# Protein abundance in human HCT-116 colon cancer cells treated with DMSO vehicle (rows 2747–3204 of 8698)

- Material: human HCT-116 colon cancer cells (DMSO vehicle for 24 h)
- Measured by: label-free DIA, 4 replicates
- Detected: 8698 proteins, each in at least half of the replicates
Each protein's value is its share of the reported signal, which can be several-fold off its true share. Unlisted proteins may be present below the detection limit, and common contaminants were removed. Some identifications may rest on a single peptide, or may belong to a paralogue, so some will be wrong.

| Rank | Gene | Protein id | Abundance (ppm) |
| --- | --- | --- | --- |
| 2747 | NEK9 | Q8TD19 | 35 |
| 2748 | TACC3 | Q9Y6A5 | 35 |
| 2749 | METTL13 | Q8N6R0 | 35 |
| 2750 | OVCA2 | Q8WZ82 | 35 |
| 2751 | FAHD2A | Q96GK7 | 35 |
| 2752 | BPNT2 | Q9NX62 | 35 |
| 2753 | CHTOP | Q9Y3Y2 | 35 |
| 2754 | DLGAP5 | Q15398 | 35 |
| 2755 | FMC1 | Q96HJ9 | 35 |
| 2756 | AMFR | Q9UKV5 | 35 |
| 2757 | GATB | O75879 | 35 |
| 2758 | TMCO1 | Q9UM00 | 35 |
| 2759 | FAHD1 | Q6P587 | 35 |
| 2760 | HSPBP1 | Q9NZL4 | 35 |
| 2761 | PANK4 | Q9NVE7 | 35 |
| 2762 | STK26 | Q9P289 | 35 |
| 2763 | NMT2/NMT1 | O60551 | 35 |
| 2764 | PTPN23 | Q9H3S7 | 35 |
| 2765 | BCAS2 | O75934 | 35 |
| 2766 | GGA1 | Q9UJY5 | 35 |
| 2767 | TRMT1 | Q9NXH9 | 35 |
| 2768 | CDK5 | Q00535 | 35 |
| 2769 | CAMK2D | Q13557 | 35 |
| 2770 | PTGES2 | Q9H7Z7 | 35 |
| 2771 | PDXP | Q96GD0 | 35 |
| 2772 | TYMP | P19971 | 35 |
| 2773 | PCLAF | Q15004 | 35 |
| 2774 | GFER | P55789 | 35 |
| 2775 | EXOC4 | Q96A65 | 35 |
| 2776 | ZNF512 | Q96ME7 | 35 |
| 2777 | PPCS | Q9HAB8 | 35 |
| 2778 | NEK7/NEK6 | Q8TDX7 | 35 |
| 2779 | SCAMP2 | O15127 | 35 |
| 2780 | RIOK1 | Q9BRS2 | 35 |
| 2781 | ORC4 | O43929 | 35 |
| 2782 | SPTBN2/SPTBN1/SPTBN4 | O15020 | 35 |
| 2783 | SCARB2 | Q14108 | 35 |
| 2784 | HCCS | P53701 | 35 |
| 2785 | OGFOD1 | Q8N543 | 34 |
| 2786 | MALT1 | Q9UDY8 | 34 |
| 2787 | RBM42 | Q9BTD8 | 34 |
| 2788 | FKBP9 | O95302 | 34 |
| 2789 | MCAT | Q8IVS2 | 34 |
| 2790 | STAU2 | Q9NUL3 | 34 |
| 2791 | DHX33 | Q9H6R0 | 34 |
| 2792 | GTF2H3 | Q13889 | 34 |
| 2793 | SPRYD7 | Q5W111 | 34 |
| 2794 | SEPTIN8/SEPTIN11/SEPTIN10 | Q92599 | 34 |
| 2795 | STEAP3 | Q658P3 | 34 |
| 2796 | AIP | O00170 | 34 |
| 2797 | ODR4 | Q5SWX8 | 34 |
| 2798 | TERF2 | Q15554 | 34 |
| 2799 | SIRT5 | Q9NXA8 | 34 |
| 2800 | VANGL1 | Q8TAA9 | 34 |
| 2801 | AUP1 | Q9Y679 | 34 |
| 2802 | BRD4 | O60885 | 34 |
| 2803 | RABIF | P47224 | 34 |
| 2804 | BCL7A/BCL7C | Q4VC05 | 34 |
| 2805 | RFC1 | P35251 | 34 |
| 2806 | CD63 | P08962 | 34 |
| 2807 | THOC1 | Q96FV9 | 34 |
| 2808 | PAK1IP1 | Q9NWT1 | 34 |
| 2809 | MAPKAPK2/MAPKAPK3 | P49137 | 34 |
| 2810 | NOL10 | Q9BSC4 | 34 |
| 2811 | AARS2 | Q5JTZ9 | 34 |
| 2812 | NEMF | O60524 | 34 |
| 2813 | PCYT2 | Q99447 | 34 |
| 2814 | MAP3K20 | Q9NYL2 | 34 |
| 2815 | MDN1 | Q9NU22 | 34 |
| 2816 | MOCS2 | O96007 | 34 |
| 2817 | NUDT4B/NUDT4 | A0A024RBG1 | 34 |
| 2818 | FERMT1 | Q9BQL6 | 34 |
| 2819 | PARVA | Q9NVD7 | 34 |
| 2820 | UBE2G1 | P62253 | 34 |
| 2821 | EI24 | O14681 | 34 |
| 2822 | DEF6 | Q9H4E7 | 34 |
| 2823 | RIF1 | Q5UIP0 | 34 |
| 2824 | CRLF3 | Q8IUI8 | 34 |
| 2825 | GINS4 | Q9BRT9 | 33 |
| 2826 | NT5DC2 | Q9H857 | 33 |
| 2827 | SPAG7 | O75391 | 33 |
| 2828 | LARP1B/LARP1 | Q659C4 | 33 |
| 2829 | FDFT1 | P37268 | 33 |
| 2830 | ATP13A1 | Q9HD20 | 33 |
| 2831 | BIRC6 | Q9NR09 | 33 |
| 2832 | NCBP3 | Q53F19 | 33 |
| 2833 | ZC3H11A | O75152 | 33 |
| 2834 | RBBP5 | Q15291 | 33 |
| 2835 | NXF1 | Q9UBU9 | 33 |
| 2836 | MEPCE | Q7L2J0 | 33 |
| 2837 | ERO1B/ERO1A | Q86YB8 | 33 |
| 2838 | PEPD | P12955 | 33 |
| 2839 | LYN | P07948 | 33 |
| 2840 | AGPAT5 | Q9NUQ2 | 33 |
| 2841 | LRWD1 | Q9UFC0 | 33 |
| 2842 | CHLSN | Q9BRJ6 | 33 |
| 2843 | THUMPD3 | Q9BV44 | 33 |
| 2844 | NECAP2 | Q9NVZ3 | 33 |
| 2845 | CHD1 | O14646 | 33 |
| 2846 | MT1X | P80297 | 33 |
| 2847 | NEIL3 | Q8TAT5 | 33 |
| 2848 | CASP3 | P42574 | 33 |
| 2849 | MT-ND5 | P03915 | 33 |
| 2850 | RBM33 | Q96EV2 | 33 |
| 2851 | UNC119B/UNC119 | A6NIH7 | 33 |
| 2852 | OS9 | Q13438 | 33 |
| 2853 | POLD2 | P49005 | 33 |
| 2854 | DHX38 | Q92620 | 33 |
| 2855 | KIF11 | P52732 | 33 |
| 2856 | MIPEP | Q99797 | 33 |
| 2857 | SNCG | O76070 | 33 |
| 2858 | PAPSS2 | O95340 | 33 |
| 2859 | MRPS35 | P82673 | 33 |
| 2860 | PPWD1 | Q96BP3 | 33 |
| 2861 | TRAPPC2L | Q9UL33 | 33 |
| 2862 | DCAF7 | P61962 | 33 |
| 2863 | MPG | P29372 | 33 |
| 2864 | CTPS2 | Q9NRF8 | 33 |
| 2865 | ITSN1 | Q15811 | 33 |
| 2866 | KLHL22 | Q53GT1 | 33 |
| 2867 | GLMP | Q8WWB7 | 33 |
| 2868 | NELFB | Q8WX92 | 33 |
| 2869 | ACAA1 | P09110 | 33 |
| 2870 | CCDC137 | Q6PK04 | 33 |
| 2871 | SMARCA1 | P28370 | 33 |
| 2872 | PIR | O00625 | 33 |
| 2873 | ZRANB2 | O95218 | 33 |
| 2874 | POLD3 | Q15054 | 33 |
| 2875 | REPS1 | Q96D71 | 33 |
| 2876 | RUSF1 | Q96GQ5 | 32 |
| 2877 | DNASE2 | O00115 | 32 |
| 2878 | SDF4 | Q9BRK5 | 32 |
| 2879 | APC2/APC | O95996 | 32 |
| 2880 | MRPS21 | P82921 | 32 |
| 2881 | AP4M1 | O00189 | 32 |
| 2882 | EIF1AD | Q8N9N8 | 32 |
| 2883 | CMC1 | Q7Z7K0 | 32 |
| 2884 | GPN3 | Q9UHW5 | 32 |
| 2885 | MYO1D | O94832 | 32 |
| 2886 | C9orf78 | Q9NZ63 | 32 |
| 2887 | MRPL33 | O75394 | 32 |
| 2888 | DUSP3 | P51452 | 32 |
| 2889 | GPATCH4 | Q5T3I0 | 32 |
| 2890 | CETN2 | P41208 | 32 |
| 2891 | TTC19 | Q6DKK2 | 32 |
| 2892 | HEATR5B | Q9P2D3 | 32 |
| 2893 | LAMTOR2 | Q9Y2Q5 | 32 |
| 2894 | FAM91A1 | Q658Y4 | 32 |
| 2895 | PRPF38B | Q5VTL8 | 32 |
| 2896 | RNASEH2B | Q5TBB1 | 32 |
| 2897 | WBP2 | Q969T9 | 32 |
| 2898 | DNAJC17 | Q9NVM6 | 32 |
| 2899 | WDR26 | Q9H7D7 | 32 |
| 2900 | TRAM1 | Q15629 | 32 |
| 2901 | PCYOX1 | Q9UHG3 | 32 |
| 2902 | WBP4 | O75554 | 32 |
| 2903 | TEX264 | Q9Y6I9 | 32 |
| 2904 | SZRD1 | Q7Z422 | 32 |
| 2905 | STXBP5 | Q5T5C0 | 32 |
| 2906 | SMARCD3/SMARCD2 | Q6STE5 | 32 |
| 2907 | TRAPPC3 | O43617 | 32 |
| 2908 | LAS1L | Q9Y4W2 | 32 |
| 2909 | SPPL2A | Q8TCT8 | 32 |
| 2910 | RAB9A | P51151 | 32 |
| 2911 | GRK6 | P43250 | 32 |
| 2912 | HS2ST1 | Q7LGA3 | 32 |
| 2913 | CLPTM1L | Q96KA5 | 32 |
| 2914 | COG5 | Q9UP83 | 32 |
| 2915 | NUP58 | Q9BVL2 | 32 |
| 2916 | ZW10 | O43264 | 32 |
| 2917 | RBBP6 | Q7Z6E9 | 32 |
| 2918 | PPP4R2 | Q9NY27 | 32 |
| 2919 | SEC24B | O95487 | 32 |
| 2920 | ITGA2 | P17301 | 32 |
| 2921 | YAP1 | P46937 | 32 |
| 2922 | HYAL2 | Q12891 | 32 |
| 2923 | DDX51 | Q8N8A6 | 32 |
| 2924 | GPAA1 | O43292 | 32 |
| 2925 | UTP25 | Q68CQ4 | 32 |
| 2926 | MAPK3/MAPK1 | P27361 | 32 |
| 2927 | RAD18 | Q9NS91 | 32 |
| 2928 | RTF1 | Q92541 | 32 |
| 2929 | GLB1 | P16278 | 32 |
| 2930 | CDKN2AIPNL | Q96HQ2 | 32 |
| 2931 | CDC73 | Q6P1J9 | 32 |
| 2932 | NUMBL | Q9Y6R0 | 31 |
| 2933 | SCAMP4 | Q969E2 | 31 |
| 2934 | ARL6IP4 | Q66PJ3 | 31 |
| 2935 | BOLA3 | Q53S33 | 31 |
| 2936 | CDIPT | O14735 | 31 |
| 2937 | PPP4R3A | Q6IN85 | 31 |
| 2938 | EP300/CREBBP | Q09472 | 31 |
| 2939 | RNF20 | Q5VTR2 | 31 |
| 2940 | GCFC2 | P16383 | 31 |
| 2941 | CCNA2 | P20248 | 31 |
| 2942 | DYNC1LI2 | O43237 | 31 |
| 2943 | LPCAT3 | Q6P1A2 | 31 |
| 2944 | NFXL1 | Q6ZNB6 | 31 |
| 2945 | TRAPPC5 | Q8IUR0 | 31 |
| 2946 | ISY1 | Q9ULR0 | 31 |
| 2947 | CDK4 | P11802 | 31 |
| 2948 | MED31 | Q9Y3C7 | 31 |
| 2949 | RPP38 | P78345 | 31 |
| 2950 | DCTN4 | Q9UJW0 | 31 |
| 2951 | ZPR1 | O75312 | 31 |
| 2952 | INF2 | Q27J81 | 31 |
| 2953 | MRPL41 | Q8IXM3 | 31 |
| 2954 | ANKHD1 | Q8IWZ3 | 31 |
| 2955 | TFB2M | Q9H5Q4 | 31 |
| 2956 | PC | P11498 | 31 |
| 2957 | AP1S1 | P61966 | 31 |
| 2958 | TCHP | Q9BT92 | 31 |
| 2959 | RAP2B | P61225 | 31 |
| 2960 | DIP2B | Q9P265 | 31 |
| 2961 | DCTD | P32321 | 31 |
| 2962 | SLC35E1 | Q96K37 | 31 |
| 2963 | PAWR | Q96IZ0 | 31 |
| 2964 | NT5E | P21589 | 31 |
| 2965 | PHF6 | Q8IWS0 | 31 |
| 2966 | ARL2BP | Q9Y2Y0 | 31 |
| 2967 | NCK1 | P16333 | 31 |
| 2968 | AAGAB | Q6PD74 | 31 |
| 2969 | HTRA2 | O43464 | 31 |
| 2970 | CMTR1 | Q8N1G2 | 31 |
| 2971 | NRBP1 | Q9UHY1 | 31 |
| 2972 | SNX27 | Q96L92 | 31 |
| 2973 | PPFIBP1 | Q86W92 | 31 |
| 2974 | MACROD1 | Q9BQ69 | 31 |
| 2975 | NUF2 | Q9BZD4 | 31 |
| 2976 | HIP1R | O75146 | 31 |
| 2977 | ATL2 | Q8NHH9 | 31 |
| 2978 | PSMD10 | O75832 | 31 |
| 2979 | GYS1 | P13807 | 31 |
| 2980 | NKRF | O15226 | 31 |
| 2981 | KIF2A | O00139 | 31 |
| 2982 | ECI2 | O75521 | 31 |
| 2983 | MTX1 | Q13505 | 31 |
| 2984 | RB1 | P06400 | 31 |
| 2985 | RRAS2 | P62070 | 31 |
| 2986 | NDUFAF4 | Q9P032 | 31 |
| 2987 | RAB25 | P57735 | 31 |
| 2988 | ERI3 | O43414 | 31 |
| 2989 | ARHGAP29 | Q52LW3 | 31 |
| 2990 | CASP7 | P55210 | 31 |
| 2991 | RPUSD2 | Q8IZ73 | 31 |
| 2992 | NME3 | Q13232 | 31 |
| 2993 | PPIC | P45877 | 31 |
| 2994 | NDUFB1 | O75438 | 30 |
| 2995 | GOSR2 | O14653 | 30 |
| 2996 | CLTB | P09497 | 30 |
| 2997 | PTGFRN | Q9P2B2 | 30 |
| 2998 | MCAM | P43121 | 30 |
| 2999 | HEXA | P06865 | 30 |
| 3000 | MED15 | Q96RN5 | 30 |
| 3001 | YIF1B | Q5BJH7 | 30 |
| 3002 | MRPS17 | Q9Y2R5 | 30 |
| 3003 | SHCBP1 | Q8NEM2 | 30 |
| 3004 | INTS3 | Q68E01 | 30 |
| 3005 | SLC38A2 | Q96QD8 | 30 |
| 3006 | MPHOSPH10 | O00566 | 30 |
| 3007 | POLA1 | P09884 | 30 |
| 3008 | ANAPC1 | Q9H1A4 | 30 |
| 3009 | UQCRQ | O14949 | 30 |
| 3010 | NMRAL1 | Q9HBL8 | 30 |
| 3011 | ABI1 | Q8IZP0 | 30 |
| 3012 | ITPR2/ITPR3/ITPR1 | Q14571 | 30 |
| 3013 | FASTKD2 | Q9NYY8 | 30 |
| 3014 | ARHGEF10 | O15013 | 30 |
| 3015 | FAM114A2 | Q9NRY5 | 30 |
| 3016 | LZTFL1 | Q9NQ48 | 30 |
| 3017 | PDLIM3 | Q53GG5 | 30 |
| 3018 | LTV1 | Q96GA3 | 30 |
| 3019 | HMGA2 | P52926 | 30 |
| 3020 | DHX57/DHX29 | Q6P158 | 30 |
| 3021 | KIF4A | O95239 | 30 |
| 3022 | CERS6 | Q6ZMG9 | 30 |
| 3023 | IMP4 | Q96G21 | 30 |
| 3024 | IRS1 | P35568 | 30 |
| 3025 | IBA57 | Q5T440 | 30 |
| 3026 | CYB5R1 | Q9UHQ9 | 30 |
| 3027 | VCPIP1 | Q96JH7 | 30 |
| 3028 | PCYT1A | P49585 | 30 |
| 3029 | PSMG4 | Q5JS54 | 30 |
| 3030 | DCAF1 | Q9Y4B6 | 30 |
| 3031 | VAC14 | Q08AM6 | 30 |
| 3032 | CNIH4 | Q9P003 | 30 |
| 3033 | GGA2 | Q9UJY4 | 30 |
| 3034 | STRN3 | Q13033 | 30 |
| 3035 | RAB1B | Q9H0U4 | 30 |
| 3036 | QTRT1 | Q9BXR0 | 30 |
| 3037 | UACA | Q9BZF9 | 30 |
| 3038 | COMMD3 | Q9UBI1 | 30 |
| 3039 | MAPK13 | O15264 | 30 |
| 3040 | MEA1 | Q16626 | 30 |
| 3041 | PRKRA | O75569 | 30 |
| 3042 | ARL2 | P36404 | 30 |
| 3043 | LLGL2 | Q6P1M3 | 30 |
| 3044 | ATPAF2 | Q8N5M1 | 30 |
| 3045 | RASA1 | P20936 | 30 |
| 3046 | FOXRED1 | Q96CU9 | 30 |
| 3047 | CYB5A | P00167 | 29 |
| 3048 | GMPR2 | Q9P2T1 | 29 |
| 3049 | EED | O75530 | 29 |
| 3050 | MSANTD2 | Q6P1R3 | 29 |
| 3051 | PTPN2 | P17706 | 29 |
| 3052 | APIP | Q96GX9 | 29 |
| 3053 | TAP1 | Q03518 | 29 |
| 3054 | DOP1B | Q9Y3R5 | 29 |
| 3055 | ITCH | Q96J02 | 29 |
| 3056 | ORC2 | Q13416 | 29 |
| 3057 | HEBP2 | Q9Y5Z4 | 29 |
| 3058 | LRRC8E | Q6NSJ5 | 29 |
| 3059 | RAMAC | Q9BTL3 | 29 |
| 3060 | KANK2 | Q63ZY3 | 29 |
| 3061 | USP9Y/USP9X | O00507 | 29 |
| 3062 | THG1L | Q9NWX6 | 29 |
| 3063 | WDR11 | Q9BZH6 | 29 |
| 3064 | SASS6 | Q6UVJ0 | 29 |
| 3065 | VPS16 | Q9H269 | 29 |
| 3066 | UBR7 | Q8N806 | 29 |
| 3067 | ELP1 | O95163 | 29 |
| 3068 | UBIAD1 | Q9Y5Z9 | 29 |
| 3069 | TMX2 | Q9Y320 | 29 |
| 3070 | GTF2E1 | P29083 | 29 |
| 3071 | SH3GLB2 | Q9NR46 | 29 |
| 3072 | PLCH1 | Q4KWH8 | 29 |
| 3073 | FOXK2 | Q01167 | 29 |
| 3074 | SLC5A6 | Q9Y289 | 29 |
| 3075 | TIMM22 | Q9Y584 | 29 |
| 3076 | SMPD4 | Q9NXE4 | 29 |
| 3077 | DOCK7 | Q96N67 | 29 |
| 3078 | ELMOD2 | Q8IZ81 | 29 |
| 3079 | SPTLC2 | O15270 | 29 |
| 3080 | ERRFI1 | Q9UJM3 | 29 |
| 3081 | PSMG3 | Q9BT73 | 29 |
| 3082 | MRPL35 | Q9NZE8 | 29 |
| 3083 | COG1 | Q8WTW3 | 29 |
| 3084 | DRG2 | P55039 | 29 |
| 3085 | DTD1 | Q8TEA8 | 29 |
| 3086 | NOP9 | Q86U38 | 29 |
| 3087 | RHOT1 | Q8IXI2 | 29 |
| 3088 | RHOF | Q9HBH0 | 29 |
| 3089 | RCOR1 | Q9UKL0 | 29 |
| 3090 | NLRP2 | Q9NX02 | 29 |
| 3091 | EEA1 | Q15075 | 29 |
| 3092 | WWP2/ITCH/WWP1 | O00308 | 29 |
| 3093 | IRF2BP1 | Q8IU81 | 29 |
| 3094 | POLE | Q07864 | 29 |
| 3095 | WDR55 | Q9H6Y2 | 29 |
| 3096 | KIFC1 | Q9BW19 | 29 |
| 3097 | CHAC2 | Q8WUX2 | 29 |
| 3098 | RIPK2 | O43353 | 29 |
| 3099 | NFYB | P25208 | 29 |
| 3100 | BCL2L13 | Q9BXK5 | 29 |
| 3101 | ZC3H4 | Q9UPT8 | 28 |
| 3102 | RRP7A | Q9Y3A4 | 28 |
| 3103 | PLBD2 | Q8NHP8 | 28 |
| 3104 | EIF2B3 | Q9NR50 | 28 |
| 3105 | POLR2L | P62875 | 28 |
| 3106 | HSDL1 | Q3SXM5 | 28 |
| 3107 | L2HGDH | Q9H9P8 | 28 |
| 3108 | RPS6KA4 | O75676 | 28 |
| 3109 | QSOX2 | Q6ZRP7 | 28 |
| 3110 | ANKMY2 | Q8IV38 | 28 |
| 3111 | PEX11B | O96011 | 28 |
| 3112 | ABI2 | Q9NYB9 | 28 |
| 3113 | AURKB | Q96GD4 | 28 |
| 3114 | CWC27 | Q6UX04 | 28 |
| 3115 | ZC3H13 | Q5T200 | 28 |
| 3116 | CNOT11 | Q9UKZ1 | 28 |
| 3117 | RABEPK | Q7Z6M1 | 28 |
| 3118 | DDB2 | Q92466 | 28 |
| 3119 | FANCI | Q9NVI1 | 28 |
| 3120 | ACAP2 | Q15057 | 28 |
| 3121 | UBE2G2 | P60604 | 28 |
| 3122 | LAGE3 | Q14657 | 28 |
| 3123 | TXLNA | P40222 | 28 |
| 3124 | RAB3GAP2 | Q9H2M9 | 28 |
| 3125 | PML | P29590 | 28 |
| 3126 | MARCKS | P29966 | 28 |
| 3127 | CDC42BPB | Q9Y5S2 | 28 |
| 3128 | KDSR | Q06136 | 28 |
| 3129 | SPAG9 | O60271 | 28 |
| 3130 | MRPL44 | Q9H9J2 | 28 |
| 3131 | AATF | Q9NY61 | 28 |
| 3132 | NUDT3 | O95989 | 28 |
| 3133 | GSTZ1 | O43708 | 28 |
| 3134 | NUSAP1 | Q9BXS6 | 28 |
| 3135 | TRIM32 | Q13049 | 28 |
| 3136 | URB2 | Q14146 | 28 |
| 3137 | GRHL2 | Q6ISB3 | 28 |
| 3138 | MRPL40 | Q9NQ50 | 28 |
| 3139 | BET1L | Q9NYM9 | 28 |
| 3140 | MED25 | Q71SY5 | 28 |
| 3141 | SLC25A15 | Q9Y619 | 28 |
| 3142 | ACP2 | P11117 | 28 |
| 3143 | SYNJ2BP | P57105 | 28 |
| 3144 | TIMM17A | Q99595 | 28 |
| 3145 | MACF1 | Q9UPN3 | 28 |
| 3146 | GSK3B | P49841 | 28 |
| 3147 | YIF1A | O95070 | 28 |
| 3148 | GOLM1 | Q8NBJ4 | 28 |
| 3149 | DBR1 | Q9UK59 | 28 |
| 3150 | OCLN | Q16625 | 28 |
| 3151 | CLU | P10909 | 28 |
| 3152 | ORC6 | Q9Y5N6 | 28 |
| 3153 | U2AF1L4 | Q8WU68 | 28 |
| 3154 | PPP3R1 | P63098 | 28 |
| 3155 | DDX11 | Q96FC9 | 28 |
| 3156 | SF3A2 | Q15428 | 28 |
| 3157 | APOBEC3C | Q9NRW3 | 28 |
| 3158 | EIF2D | P41214 | 28 |
| 3159 | FHIT | P49789 | 28 |
| 3160 | TIGAR | Q9NQ88 | 28 |
| 3161 | SIN3A | Q96ST3 | 28 |
| 3162 | PRORP | O15091 | 28 |
| 3163 | PDE6D | O43924 | 28 |
| 3164 | MRTFB | Q9ULH7 | 28 |
| 3165 | NUDCD3 | Q8IVD9 | 28 |
| 3166 | WASL | O00401 | 28 |
| 3167 | RETSAT | Q6NUM9 | 28 |
| 3168 | GNL3L | Q9NVN8 | 27 |
| 3169 | MAGED2/MAGED1 | Q9UNF1 | 27 |
| 3170 | SLAIN2 | Q9P270 | 27 |
| 3171 | ATP6AP1 | Q15904 | 27 |
| 3172 | HDAC3/HDAC1/HDAC2 | O15379 | 27 |
| 3173 | AKT1S1 | Q96B36 | 27 |
| 3174 | GNA13 | Q14344 | 27 |
| 3175 | FBXO22 | Q8NEZ5 | 27 |
| 3176 | ADD1 | P35611 | 27 |
| 3177 | FERMT2 | Q96AC1 | 27 |
| 3178 | MRPS12 | O15235 | 27 |
| 3179 | CD320 | Q9NPF0 | 27 |
| 3180 | MRPS18C | Q9Y3D5 | 27 |
| 3181 | ORC3 | Q9UBD5 | 27 |
| 3182 | PGGT1B | P53609 | 27 |
| 3183 | BPTF | Q12830 | 27 |
| 3184 | TOPBP1 | Q92547 | 27 |
| 3185 | TAPBP | O15533 | 27 |
| 3186 | MPZL1 | O95297 | 27 |
| 3187 | PPP1R9B | Q96SB3 | 27 |
| 3188 | PRPSAP1 | Q14558 | 27 |
| 3189 | HSF1 | Q00613 | 27 |
| 3190 | GOLPH3L | Q9H4A5 | 27 |
| 3191 | WDR6 | Q9NNW5 | 27 |
| 3192 | DBT | P11182 | 27 |
| 3193 | TMEM165 | Q9HC07 | 27 |
| 3194 | MPI | P34949 | 27 |
| 3195 | MAPK14 | Q16539 | 27 |
| 3196 | XRCC4 | Q13426 | 27 |
| 3197 | NUDT15 | Q9NV35 | 27 |
| 3198 | PPIE | Q9UNP9 | 27 |
| 3199 | TTC27 | Q6P3X3 | 27 |
| 3200 | USP3 | Q9Y6I4 | 27 |
| 3201 | RALB | P11234 | 27 |
| 3202 | DCUN1D5 | Q9BTE7 | 27 |
| 3203 | QRSL1 | Q9H0R6 | 27 |
| 3204 | ANKZF1 | Q9H8Y5 | 27 |